**40S ribosomal protein S19 (rps19) in Xenopus tropicalis**

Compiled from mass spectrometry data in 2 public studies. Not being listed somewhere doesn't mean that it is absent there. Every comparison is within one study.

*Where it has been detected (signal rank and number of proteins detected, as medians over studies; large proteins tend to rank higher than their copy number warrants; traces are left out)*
embryo [rank 270 of 1900 (1 study)]
toe tip with claw [rank 410 of 2100 (1 study)]
toe tip [rank 530 of 2300 (1 study)]
back skin [rank 750 of 2100 (1 study)]

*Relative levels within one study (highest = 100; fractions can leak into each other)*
toe tip with claw 100, toe tip 68, back skin 29

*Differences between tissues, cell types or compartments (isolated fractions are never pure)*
clawed inner toe tips vs back skin — Xenopus tropicalis — 3.1× higher (n=3)